# Os01g0116600 Os01g0116600 protein in Oryza sativa

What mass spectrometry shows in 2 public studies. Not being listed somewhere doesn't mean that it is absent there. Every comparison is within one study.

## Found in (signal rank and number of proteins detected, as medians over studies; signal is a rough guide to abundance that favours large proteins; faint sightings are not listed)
seed: #2300 of 6000 (1 study)
leaf: #4200 of 7000 (2 studies, 3700 to 4700)

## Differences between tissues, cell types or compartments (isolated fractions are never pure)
Oryza sativa | seed vs leaf | 2.7-fold higher (n=3)